== argF – Ornithine carbamoyltransferase in Myxococcus xanthus [Q1D265] ==

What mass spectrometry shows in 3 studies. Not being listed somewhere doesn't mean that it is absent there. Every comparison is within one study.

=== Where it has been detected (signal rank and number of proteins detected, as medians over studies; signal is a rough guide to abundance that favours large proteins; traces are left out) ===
- cultured cells  rank 1700 of 4300 (3 studies, 1300 to 1900)

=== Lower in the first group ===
- exponentially growing suspension cultures of Myxococcus xanthus DK1622 in CTT medium; ddiA deletion vs wild type: 1.7x (n=4)
- exponentially growing suspension cultures of Myxococcus xanthus DK1622 in CTT medium; ddiA deletion vs wild type, both treated with mitomycin C for 5 h: 1.5x (n=4)